## Limd2 – LIM domain-containing protein 2 in Rattus norvegicus [Q4KM31]

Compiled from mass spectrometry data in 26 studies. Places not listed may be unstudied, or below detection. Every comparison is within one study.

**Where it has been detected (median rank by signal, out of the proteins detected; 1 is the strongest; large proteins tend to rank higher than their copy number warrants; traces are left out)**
- cerebral cortex; rank 350 of 3900 (1 study)
- thymus; rank 430 of 3800 (1 study)
- spermatids; rank 1000 of 4200 (1 study)
- spleen; rank 940 of 2600 (1 study)
- spermatocytes; rank 1300 of 4300 (1 study)
- lateral septum; rank 1800 of 3800 (1 study)
- testis; rank 2200 of 4200 (2 studies, 2000 to 2300)
- spinal cord; rank 2100 of 3900 (2 studies, 2100 to 2200)
- neocortex; rank 2000 of 3300 (1 study)
- hippocampus; rank 2700 of 5600 (5 studies, 1700 to 3600)
- INS-1 832/13 cells; rank 2100 of 3200 (1 study)
- medial amygdala; rank 2700 of 4500 (1 study)
- PC12 cells; rank 2500 of 3900 (1 study)
- heart primordium; rank 3400 of 7200 (1 study)
- lung; rank 3800 of 7600 (2 studies, 2300 to 5400)
- INS-1E cells; rank 4500 of 10000 (1 study)
- bone marrow mesenchymal stromal cells; rank 3800 of 7300 (1 study)
- frontal cortex; rank 3500 of 5800 (2 studies, 2900 to 4200)
- NR8383 cells; rank 3700 of 6000 (1 study)
- primitive heart tube; rank 4300 of 7100 (1 study)
- neurointermediate lobe of pituitary; rank 4700 of 7800 (1 study)

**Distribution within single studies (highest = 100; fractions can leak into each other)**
- spleen 100, testis 24, lung 15, brain 12, down to kidney 4
- testis 100, lung 94, skeletal muscle 78, kidney 31
- fractions of INS-1E cells: cytoplasm 100, whole 44, membranes 4, nucleus 3

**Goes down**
- rat INS-1E insulinoma cells; thapsigargin 200 nM (24 h) vs untreated: 1.7× (n=2)

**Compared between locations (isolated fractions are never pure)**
- Rattus norvegicus INS-1E cells; cytoplasm vs total lysate: 1.6× higher (n=3)
- Rattus norvegicus INS-1E cells; membrane fraction vs total lysate: 14× lower (n=3)
- Rattus norvegicus INS-1E cells; nucleus vs total lysate: 14× lower (n=3)
- Rattus norvegicus; lung vs kidney: 2.8× higher (n=4)
- Rattus norvegicus; leg muscle vs kidney: 2.4× higher (n=4)
- Rattus norvegicus; testis vs kidney: 3.3× higher (n=4)